Protein YIP5 (YIP5), Saccharomyces cerevisiae

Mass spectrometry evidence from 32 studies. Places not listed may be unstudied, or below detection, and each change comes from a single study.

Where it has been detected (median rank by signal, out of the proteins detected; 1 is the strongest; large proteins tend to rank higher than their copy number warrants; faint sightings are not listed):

• cultured cells	rank 2100 of 3900 (26 studies, middle half 1800 to 2600)

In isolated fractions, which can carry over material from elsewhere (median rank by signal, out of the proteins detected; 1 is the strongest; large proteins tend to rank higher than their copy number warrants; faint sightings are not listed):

• cultured cells, 24,000 g pellet	rank 760 of 3400 (1 study)
• cultured cells, ER membranes, Rtn1 immunoisolation	rank 680 of 2300 (1 study)
• cultured cells, 12,000 g pellet	rank 980 of 3600 (1 study)

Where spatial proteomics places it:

• Golgi apparatus	yeast cells
• golgi apparatus	yeast cells

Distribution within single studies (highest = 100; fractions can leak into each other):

• fractions of cultured cells: 24,000 g pellet 100, 12,000 g pellet 74, 78,000 g pellet 40, 6,000 g pellet 27, down to cytosol 1

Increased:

• wild-type Saccharomyces cerevisiae cells grown in SCD medium | tunicamycin (4 h) vs untreated | 1.7× (n=4)
• wild-type Saccharomyces cerevisiae cells grown in SCD medium | rpn4 deletion vs wild type, both untreated | 1.5× (n=4)
• Saccharomyces cerevisiae cells | ethanol vs glucose as carbon source, wild type | 1.8× (n=4)
• vacuoles isolated from Saccharomyces cerevisiae cells | vps1 deletion vs wild type | 3.9× (n=3)

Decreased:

• clarified lysate of Saccharomyces cerevisiae BY4742 cells from log-phase culture | desiccated and rehydrated soluble fraction vs total lysate | 1.6× (n=3)

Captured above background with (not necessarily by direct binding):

• anti-ALFA pull-downs from Saccharomyces cerevisiae cells | ALFA-tagged Lcb1 lacking transmembrane helix 1 pull-down vs untagged control pull-down | 6.9× (n=3)

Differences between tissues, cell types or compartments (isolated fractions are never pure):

• Saccharomyces cerevisiae cells expressing Elo3 bait grown in SCD complete medium | Elo3-isolated ER membranes vs whole cell lysate | 18× higher (n=3)
• Saccharomyces cerevisiae cells expressing Rtn1 bait grown in SCD complete medium | Rtn1-isolated ER membranes vs whole cell lysate | 17× higher (n=3)